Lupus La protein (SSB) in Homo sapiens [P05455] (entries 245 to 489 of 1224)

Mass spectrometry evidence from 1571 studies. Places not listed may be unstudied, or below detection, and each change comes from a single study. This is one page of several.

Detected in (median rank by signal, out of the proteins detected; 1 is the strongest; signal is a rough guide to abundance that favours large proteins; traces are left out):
• SF188 cells [no. 200 of 2800 (1 study)]
• MDA-MB-435 cells [no. 170 of 2000 (1 study)]
• endometrium [no. 240 of 4000 (1 study)]
• RPE1 cells [no. 210 of 3000 (5 studies, 170 to 520)]
• iPSC-derived midbrain progenitor cells [no. 310 of 6700 (1 study)]
• MD55A3 cells [no. 340 of 7700 (1 study)]
• A431 cells [no. 300 of 6200 (4 studies, 110 to 750)]
• HL-60 cells [no. 260 of 4600 (6 studies, 170 to 750)]
• MOLM-13 cells [no. 270 of 4800 (4 studies, 160 to 590)]
• skin-derived mast cells [no. 250 of 4100 (1 study)]
• Ewing sarcoma cells [no. 330 of 7300 (1 study)]
• DLD-1 cells [no. 240 of 3800 (9 studies, middle half 200 to 260)]
• peripheral blood AML blasts [no. 290 of 5500 (1 study)]
• colorectal cancer organoids [no. 270 of 4600 (4 studies, 59 to 310)]
• SNU-423 cells [no. 320 of 6600 (1 study)]
• Ishikawa cells [no. 290 of 5400 (2 studies, 120 to 460)]
• endothelial cells [no. 260 of 4300 (1 study)]
• JJN-3 cells [no. 360 of 8400 (1 study)]
• T2 cells [no. 270 of 4700 (1 study)]
• WM-266-4 cells [no. 200 of 2500 (1 study)]
• coronary artery endothelial cells [no. 250 of 3900 (4 studies, 120 to 380)]
• patient-derived glioblastoma cells [no. 250 of 4100 (1 study)]
• MKL-1 cells (Homo sapiens with Merkel cell polyomavirus) [no. 250 of 3900 (1 study)]
• HEK293A cells [no. 260 of 4400 (1 study)]
• THP-1 macrophages (Homo sapiens with Vaccinia virus) [no. 340 of 7200 (1 study)]
• BLM cells [no. 350 of 7700 (1 study)]
• SW48 cells [no. 230 of 3400 (1 study)]
• differentiated neurons [no. 230 of 3200 (1 study)]
• SaOS-2 cells [no. 300 of 5400 (2 studies, 210 to 390)]
• NCI-H660 cells [no. 400 of 9500 (1 study)]
• LS174T cells [no. 280 of 4700 (2 studies, 280 to 290)]
• 92-1 cells [no. 230 of 2900 (1 study)]
• bone marrow plasma cells [no. 290 of 4900 (2 studies, 210 to 380)]
• SK-MEL-147 cells [no. 370 of 8000 (1 study)]
• SD-1 cells [no. 320 of 5700 (1 study)]
• cortical neurons [no. 200 of 2200 (1 study)]
• iPSC-derived podocytes [no. 250 of 3400 (1 study)]
• HT-29 cells [no. 360 of 7100 (6 studies, 100 to 890)]
• neural stem cells [no. 390 of 8400 (2 studies, 240 to 540)]
• Panc-1 cells [no. 320 of 5300 (9 studies, middle half 210 to 450)]
• DKFZ-BT66 cells [no. 330 of 5700 (1 study)]
• IGROV1 cells [no. 310 of 5200 (1 study)]
• retinal pigment epithelium [no. 360 of 7100 (1 study)]
• OSU-CLL cells [no. 130 of 840 (1 study)]
• THP-1 cells [no. 290 of 4400 (20 studies, middle half 220 to 460)]
• H1792 cells [no. 230 of 2900 (1 study)]
• PNT1A cells [no. 320 of 5300 (1 study)]
• neuroblastoma cells [no. 230 of 2700 (2 studies, 180 to 280)]
• AsPC-1 cells [no. 280 of 4000 (3 studies, 250 to 420)]
• Hep3B2.1-7 cells [no. 360 of 6600 (1 study)]
• A549 cells (Homo sapiens with Influenza B virus) [no. 320 of 5300 (1 study)]
• PC-3 cells [no. 340 of 5800 (10 studies, middle half 280 to 480)]
• liver sinusoidal endothelial cells [no. 360 of 6800 (1 study)]
• PANC-1 and stellate cell co-culture [no. 210 of 2200 (1 study)]
• U2OS cells [no. 310 of 4800 (20 studies, middle half 220 to 400)]
• naive pluripotent stem cells [no. 290 of 4300 (1 study)]
• placenta barrier model [no. 370 of 7000 (1 study)]
• Huh7 cells [no. 360 of 6500 (14 studies, middle half 330 to 400)]
• OVCAR-3 cells [no. 380 of 7300 (3 studies, 290 to 600)]
• SCC61 cells [no. 260 of 3300 (1 study)]
• iPSC-derived cardioids [no. 310 of 4600 (1 study)]
• HFFF-TERT fibroblasts (Homo sapiens with human cytomegalovirus) [no. 340 of 5800 (1 study)]
• MRC-5 cells [no. 270 of 3500 (3 studies, 160 to 580)]
• CHME3 cells [no. 280 of 3800 (1 study)]
• cancer-associated fibroblasts [no. 370 of 6700 (2 studies, 280 to 460)]
• HUVEC [no. 350 of 6000 (7 studies, 150 to 530)]
• DAOY cells [no. 350 of 5900 (2 studies, 230 to 470)]
• UPMM3 cells [no. 260 of 3200 (1 study)]
• MUTZ-3 cells [no. 300 of 4200 (1 study)]
• PeTa cells [no. 280 of 3700 (1 study)]
• KURAMOCHI cells [no. 330 of 5100 (1 study)]
• TT cells [no. 420 of 8100 (1 study)]
• CD34+ hematopoietic stem/progenitor cells [no. 390 of 7000 (1 study)]
• MCF7 cells [no. 300 of 4100 (38 studies, middle half 190 to 470)]
• AML cells [no. 360 of 5800 (4 studies, 140 to 600)]
• fibroblasts (Homo sapiens with Murine respirovirus) [no. 400 of 7300 (1 study)]
• AC16 cells [no. 380 of 6500 (2 studies, 370 to 380)]
• iPSC-derived neurons [no. 380 of 6800 (6 studies, 190 to 550)]
• THP-1 macrophages [no. 300 of 4000 (10 studies, middle half 250 to 450)]
• Jurkat cells [no. 330 of 5000 (20 studies, middle half 240 to 390)]
• A431/CCKBR cells [no. 280 of 3500 (1 study)]
• LM3 cells [no. 350 of 5300 (1 study)]
• cartilage chondrocytes [no. 260 of 3100 (1 study)]
• Huh7 cells (Homo sapiens with MERS coronavirus) [no. 400 of 6900 (1 study)]
• SiHa cells (Homo sapiens with Human papillomavirus type 16) [no. 300 of 3900 (1 study)]
• 143B cells [no. 320 of 4500 (1 study)]
• ChiPS4 cells [no. 300 of 3900 (1 study)]
• trophoblast stem cells [no. 350 of 5200 (2 studies, 270 to 430)]
• cortical plate [no. 250 of 2600 (1 study)]
• air-liquid interface bronchial epithelial cultures (Homo sapiens with Rhinovirus C) [no. 210 of 1900 (1 study)]
• SNU-475 cells [no. 160 of 1000 (1 study)]
• ECRF24 cells [no. 280 of 3300 (1 study)]
• NIH:OVCAR-3 cells [no. 340 of 4900 (1 study)]
• NCI-H2030 cells [no. 370 of 5600 (2 studies, 280 to 450)]
• lymphoblastoid cells [no. 290 of 3600 (2 studies, 280 to 300)]
• SU-DIPGXIII cells [no. 250 of 2600 (1 study)]
• HUVEC-CS cells [no. 380 of 5900 (1 study)]
• conventional CD4+ T cells [no. 270 of 3000 (1 study)]
• thymus [no. 280 of 3100 (1 study)]
• HT-1080 cells [no. 360 of 5000 (5 studies, 170 to 460)]
• lentoid bodies [no. 470 of 8700 (1 study)]
• HSMM-C3 cells [no. 320 of 4100 (1 study)]
• hESC-derived organoids [no. 430 of 7200 (1 study)]
• HEL cells [no. 380 of 5500 (1 study)]
• HD-MB03 cells [no. 330 of 4300 (2 studies, 260 to 410)]
• THP-1 cells (Homo sapiens with Semliki Forest virus) [no. 360 of 4900 (1 study)]
• dermal microvascular endothelial cells [no. 420 of 6700 (2 studies, 320 to 520)]
• glioma stem cells [no. 430 of 7000 (3 studies, 300 to 1200)]
• HMC3 cells [no. 460 of 8100 (2 studies, 83 to 840)]
• pleura [no. 380 of 5500 (1 study)]
• bone marrow leukemic blasts [no. 240 of 2200 (1 study)]
• CHLA-266 cells [no. 270 of 2700 (1 study)]
• T-ALL cells [no. 360 of 4800 (2 studies, 120 to 600)]
• HFFF2 cells [no. 430 of 6700 (1 study)]
• H1299 cells [no. 450 of 7300 (3 studies, 190 to 890)]
• KCNR cells [no. 490 of 8700 (1 study)]
• MDA-MB-468 cells [no. 390 of 5600 (5 studies, 130 to 460)]
• HPNE cells [no. 370 of 4900 (1 study)]
• JeKo-1 cells [no. 390 of 5500 (1 study)]
• enteroids [no. 420 of 6300 (1 study)]
• T24 cells [no. 350 of 4400 (4 studies, 220 to 1400)]
• NCI-H838 cells [no. 300 of 3100 (1 study)]
• H1944 cells [no. 270 of 2700 (1 study)]
• JHOC-5 cells [no. 440 of 6900 (2 studies, 310 to 570)]
• umbilical cord blood [no. 250 of 2200 (1 study)]
• Patu-T cells [no. 280 of 2800 (1 study)]
• aortic endothelial cells [no. 420 of 6100 (2 studies, 280 to 560)]
• choroid plexus organoids [no. 430 of 6300 (1 study)]
• peripheral blood mononuclear cells [no. 420 of 5900 (5 studies, 120 to 600)]
• SUM159PT cells [no. 400 of 5600 (6 studies, 130 to 460)]
• UPMM2 cells [no. 300 of 3000 (1 study)]
• renal proximal tubular epithelial cells [no. 470 of 7500 (1 study)]
• iPSC-derived cardiomyocytes [no. 370 of 4600 (8 studies, middle half 250 to 470)]
• CD4+ T cells [no. 400 of 5200 (4 studies, 200 to 1800)]
• SCaBER cells [no. 400 of 5400 (1 study)]
• IMR-32 cells [no. 310 of 3200 (1 study)]
• 2102Ep cells [no. 310 of 3200 (1 study)]
• intermediate monocytes [no. 360 of 4100 (1 study)]
• SK-HEP-1 cells [no. 340 of 3600 (1 study)]
• stem cell-derived islets [no. 380 of 4700 (1 study)]
• SK-N-SH cells (Homo sapiens with Japanese encephalitis virus) [no. 320 of 3200 (1 study)]
• HCC827 cells [no. 380 of 4500 (2 studies, 340 to 410)]
• triple-negative breast cancer cells [no. 270 of 2300 (1 study)]
• T47D cells [no. 370 of 4300 (8 studies, middle half 270 to 490)]
• frontal lobe [no. 310 of 3000 (1 study)]
• brain endothelial cells [no. 520 of 8500 (1 study)]
• cholangiocytes [no. 490 of 7500 (1 study)]
• SK-OV-3 cells [no. 360 of 3900 (5 studies, 180 to 390)]
• B cells [no. 310 of 2900 (3 studies, 220 to 610)]
• SK-N-SH cells (Homo sapiens with West Nile virus) [no. 320 of 3200 (1 study)]
• cardiac organoids [no. 420 of 5200 (2 studies, 340 to 500)]
• acute myeloid leukemia cells [no. 380 of 4300 (1 study)]
• renal proximal tubular epithelial cells (Homo sapiens with BK polyomavirus) [no. 500 of 7500 (1 study)]
• HCT116 cells [no. 420 of 5100 (34 studies, middle half 350 to 500)]
• MDA-MB-231 cells [no. 380 of 4100 (40 studies, middle half 200 to 570)]
• HMEC-1 cells [no. 340 of 3300 (1 study)]
• HPAF-II cells [no. 300 of 2700 (3 studies, 260 to 320)]
• WI-38 cells [no. 300 of 2500 (1 study)]
• naive B cells [no. 340 of 3300 (2 studies, 320 to 350)]
• H4 neuroglioma cells [no. 350 of 3500 (1 study)]
• upper respiratory tract swabs (Homo sapiens with Severe acute respiratory syndrome coronavirus 2) [no. 200 of 1200 (1 study)]
• C-28/I2 cells [no. 360 of 3800 (1 study)]
• EBC-1 cells [no. 420 of 5000 (2 studies, 160 to 680)]
• SCC-25 cells [no. 340 of 3300 (1 study)]
• 3D bone model [no. 350 of 3300 (1 study)]
• stem cell-derived cerebral organoids [no. 450 of 5600 (1 study)]
• chronic lymphocytic leukemia cells [no. 370 of 3800 (3 studies, 310 to 610)]
• A-498 cells [no. 440 of 5300 (2 studies, 370 to 510)]
• KM12 cells [no. 450 of 5500 (2 studies, 76 to 820)]
• NCI-H292 cells [no. 270 of 2000 (1 study)]
• synovial fibroblasts [no. 390 of 4100 (2 studies, 120 to 650)]
• PEER cells [no. 350 of 3400 (1 study)]
• SUIT-2.028 cells [no. 250 of 1700 (1 study)]
• induced neurons [no. 460 of 5900 (5 studies, 3 to 630)]
• dermal lymphatic endothelial cells [no. 410 of 4600 (1 study)]
• WPMY-1 cells [no. 340 of 3100 (1 study)]
• regulatory T cells [no. 340 of 3100 (1 study)]
• low-density neutrophils [no. 350 of 3200 (1 study)]
• BT40 cells [no. 420 of 4600 (1 study)]
• iPSC-derived cortical neurons [no. 450 of 5500 (2 studies)]
• HPAC cells [no. 300 of 2400 (3 studies, 160 to 330)]
• Mast97 cells [no. 570 of 8700 (1 study)]
• iris [no. 330 of 2800 (1 study)]
• HFFF2 cells (Homo sapiens with Human betaherpesvirus 5) [no. 510 of 6800 (1 study)]
• N/TERT keratinocytes [no. 430 of 4700 (1 study)]
• tumor-associated macrophages [no. 430 of 4700 (2 studies, 200 to 650)]
• lung endothelial cells [no. 580 of 8500 (1 study)]
• Burkitt lymphoma tumor [no. 440 of 4900 (1 study)]
• mitral valve [no. 340 of 3000 (1 study)]
• iPSC-derived dopaminergic neurons [no. 590 of 8800 (1 study)]
• dental pulp stem cells [no. 410 of 4400 (1 study)]
• prostate tumor xenograft [no. 240 of 1500 (1 study)]
• umbilical vein endothelial cells [no. 400 of 4100 (6 studies, 210 to 1200)]
• hTERT RPE-1 cells [no. 530 of 7100 (3 studies, 150 to 810)]
• kidney endothelial cells [no. 580 of 8500 (1 study)]
• H441 cells [no. 550 of 7600 (3 studies, 350 to 1200)]
• SW1990 cells [no. 530 of 7000 (1 study)]
• hCMEC/D3 cells [no. 470 of 5500 (2 studies, 280 to 660)]
• tumor interstitial fluid [no. 240 of 1400 (2 studies, 150 to 320)]
• NCI-H1975 cells [no. 470 of 5500 (2 studies, 370 to 570)]
• ovarian carcinoma [no. 420 of 4400 (1 study)]
• SK-N-SH cells [no. 370 of 3300 (1 study)]
• OVSAHO cells [no. 450 of 5000 (1 study)]
• JSQ-3 cells [no. 370 of 3300 (1 study)]
• H1688 cells [no. 300 of 2200 (1 study)]
• A549-ACE2 cells (Homo sapiens with Severe acute respiratory syndrome-related coronavirus) [no. 490 of 5700 (1 study)]
• Huh7 xenograft tumor (Homo sapiens with Mus musculus) [no. 430 of 4400 (1 study)]
• ES-2 cells [no. 450 of 4800 (1 study)]
• meibomian gland carcinoma cells [no. 400 of 3800 (1 study)]
• BT12 cells [no. 320 of 2400 (1 study)]
• OE33 cells [no. 440 of 4600 (2 studies, 430 to 460)]
• pancreatic islets [no. 450 of 4700 (3 studies, 420 to 1100)]
• honeycomb cyst airway [no. 390 of 3500 (1 study)]
• ACHN cells [no. 380 of 3400 (1 study)]
• HFF-1 cells [no. 450 of 4700 (4 studies, 400 to 1100)]
• adipose tissue mast cells [no. 360 of 3000 (1 study)]
• LOUCY cells [no. 400 of 3600 (1 study)]
• SNU-387 cells [no. 520 of 6300 (2 studies, 410 to 640)]
• MAST109 cells [no. 620 of 8700 (1 study)]
• A1847 cells [no. 440 of 4400 (1 study)]
• H9 embryonic stem cells [no. 450 of 4600 (1 study)]
• CD3+ T cells [no. 370 of 3100 (1 study)]
• C3A cells [no. 390 of 3400 (1 study)]
• MCF10A cells [no. 390 of 3400 (11 studies, middle half 340 to 550)]
• H1975 cells [no. 370 of 3000 (1 study)]
• hTERT-BJ-5ta fibroblasts [no. 320 of 2300 (1 study)]
• MOLT-4 cells [no. 500 of 5600 (2 studies, 130 to 880)]
• 22Rv1 cells [no. 480 of 5100 (9 studies, middle half 240 to 720)]
• fibroblasts [no. 520 of 5700 (6 studies, 270 to 840)]
• Capan-2 cells [no. 340 of 2400 (3 studies, 320 to 340)]
• liver endothelial cells [no. 630 of 8400 (1 study)]
• PL45 cells [no. 340 of 2500 (1 study)]
• HSB-2 cells [no. 400 of 3300 (1 study)]
• KYSE-270 cells [no. 630 of 8300 (1 study)]
• skin mast cells [no. 370 of 2900 (1 study)]
• bladder cancer cell lines [no. 480 of 4900 (1 study)]
• U-87 MG cells [no. 500 of 5200 (4 studies, 270 to 890)]
• EA.hy926 cells [no. 630 of 7900 (2 studies, 510 to 740)]
• medulloblastoma [no. 620 of 7700 (2 studies, 210 to 1000)]
• pancreatic stellate cells [no. 360 of 2600 (2 studies, 340 to 390)]
• OPM-2 cells [no. 640 of 8100 (1 study)]
• brain microvascular endothelial cells [no. 500 of 4900 (5 studies, 440 to 950)]
• kidney organoids [no. 450 of 3800 (2 studies, 350 to 540)]
• HPB-ALL cells [no. 410 of 3200 (1 study)]
• OVCAR-8 cells [no. 560 of 6000 (3 studies, 320 to 680)]